## PF3D7_0719400 (Uncharacterized protein) in Plasmodium falciparum [Q8IBQ8]

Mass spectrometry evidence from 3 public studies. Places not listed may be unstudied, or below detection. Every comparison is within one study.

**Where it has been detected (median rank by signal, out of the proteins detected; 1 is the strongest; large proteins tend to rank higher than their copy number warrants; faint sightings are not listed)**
- gametocytes | #980 of 4300 (1 study)
- cultured cells | #2300 of 3800 (2 studies, 2200 to 2400)
- asexual blood stage (Plasmodium falciparum with Homo sapiens) | #3500 of 5900 (1 study)